## BT_3986 Putative patatin-like protein in Bacteroides thetaiotaomicron

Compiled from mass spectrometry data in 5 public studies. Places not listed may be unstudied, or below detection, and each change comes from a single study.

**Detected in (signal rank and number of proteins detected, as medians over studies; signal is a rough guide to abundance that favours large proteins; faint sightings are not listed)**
  cultured cells (Bacteroides thetaiotaomicron with Agathobacter rectalis)  #920 of 2000 (1 study)
  cultured cells  #1100 of 2100 (2 studies, 930 to 1200)

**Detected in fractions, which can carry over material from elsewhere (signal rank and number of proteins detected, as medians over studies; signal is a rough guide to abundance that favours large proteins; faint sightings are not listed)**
  cultured cells, outer membrane vesicles  #110 of 760 (1 study)
  cultured cells, membranes  #420 of 3200 (1 study)

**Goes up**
  Bacteroides thetaiotaomicron VPI-5482 cultures in minimal medium; egg-white protein vs glucose as sole carbon source: quantified only in Egg white (n=3)
  Bacteroides thetaiotaomicron VPI-5482 cultures in minimal medium; mucin vs glucose as sole carbon source: quantified only in Mucin (n=3)
  Bacteroides thetaiotaomicron VPI-5482 cultures in minimal medium; soy protein vs glucose as sole carbon source: quantified only in Soy protein (n=3)
  Bacteroides thetaiotaomicron VPI-5482 cultures in minimal medium; yeast protein vs glucose as sole carbon source: quantified only in Yeast protein (n=3)
  Bacteroides thetaiotaomicron VPI-5482 cultures in minimal medium; egg-white protein vs yeast protein as sole carbon source: 2.9× (n=4)
  total membrane fraction of Bacteroides thetaiotaomicron VPI-5482 cultured anaerobically in rich medium; bamH deletion vs wild type: 2× (n=3)
  Bacteroides thetaiotaomicron grown anaerobically in mGAM medium; co-culture with Agathobacter rectalis vs mono-culture: 1.7× (n=4)

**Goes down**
  outer membrane vesicles from cultures of Bacteroides thetaiotaomicron VPI-5482; glucose-6-phosphate dehydrogenase (BT1221) deletion vs wild type: 3.1× (n=5)